== Caenorhabditis elegans F19C6.2 (Uncharacterized protein F19C6.2) ==

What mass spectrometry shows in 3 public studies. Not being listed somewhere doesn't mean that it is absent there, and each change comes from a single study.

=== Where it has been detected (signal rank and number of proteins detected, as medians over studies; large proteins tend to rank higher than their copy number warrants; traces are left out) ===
* whole animal | no. 2100 of 6000 (1 study)
* L4 larva | no. 3400 of 6000 (1 study)
* young adult | no. 3700 of 5400 (1 study)